Title: Caenorhabditis elegans rps-13 – Small ribosomal subunit protein uS15

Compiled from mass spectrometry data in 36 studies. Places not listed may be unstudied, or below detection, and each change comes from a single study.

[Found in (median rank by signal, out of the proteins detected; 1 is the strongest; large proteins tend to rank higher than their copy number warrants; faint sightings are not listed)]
• gravid adult; rank 24 of 3400 (1 study)
• gonad; rank 42 of 2500 (1 study)
• L4 larva; rank 78 of 3800 (2 studies, 28 to 130)
• whole body; rank 110 of 5100 (9 studies, middle half 81 to 180)
• intestine; rank 76 of 2100 (1 study)
• adult worm; rank 82 of 2100 (1 study)
• whole organism; rank 120 of 3800 (7 studies, 49 to 250)
• whole animal; rank 130 of 4300 (5 studies, 69 to 520)
• larva; rank 120 of 3300 (1 study)
• whole worm; rank 110 of 1400 (1 study)
• germline; rank 89 of 720 (1 study)
• embryo; rank 140 of 1900 (1 study)
• young adult; rank 190 of 3000 (4 studies, 120 to 390)
• dauer larva; rank 380 of 3100 (1 study)

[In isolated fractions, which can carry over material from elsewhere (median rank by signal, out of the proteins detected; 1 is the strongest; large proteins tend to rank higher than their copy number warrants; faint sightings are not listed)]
• L4 larva, mitochondria; rank 25 of 5900 (1 study)
• whole animal, polysomes; rank 37 of 2900 (1 study)
• whole animal, insoluble fraction; rank 110 of 3900 (1 study)
• whole-animal lysate, insoluble fraction; rank 140 of 2700 (1 study)
• whole-animal lysate, soluble fraction; rank 210 of 4000 (1 study)
• larva, soluble fraction; rank 180 of 790 (1 study)

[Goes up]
• L3 larvae (exiting dauer) vs dauer larvae [whole daf-2(e1370) mutant Caenorhabditis elegans larvae]: 4x (n=3)
• added Hsp16.2 vs no added chaperone [insoluble fraction of lysate from non-synchronized hsp-17 deletion Caenorhabditis elegans heated at 37 °C]: 3.2x (n=4)

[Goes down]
• adult day 10 vs adult day 1 [single whole adult Caenorhabditis elegans worms]: 3.3x (n=10)
• adult day 5 vs adult day 1 [single whole adult Caenorhabditis elegans worms]: 2.8x (n=11)
• day 6 vs day 0, wild type [insoluble protein aggregates from Caenorhabditis elegans]: 1.8x (n=3)
• day 5 vs day 1 of adulthood, wild type [whole adult C. elegans worms]: 3.3x (n=4)
• day 15 vs day 1 of adulthood, wild type [whole adult C. elegans worms]: 3.2x (n=4)
• tif-1A RNAi vs control RNAi at adult day 12 [whole adult Caenorhabditis elegans worms fed E. coli HT115]: 1.6x (n=5)
• adult day 12 vs adult day 2, both control RNAi [whole adult Caenorhabditis elegans worms fed E. coli HT115]: 1.8x (n=5)

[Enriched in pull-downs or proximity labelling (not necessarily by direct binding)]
• TurboID::PRG-1 pull-down vs TurboID::PIE-1 3'UTR control [TurboID proximity-labelling pull-downs from adult Caenorhabditis elegans]: 2.2x (n=3)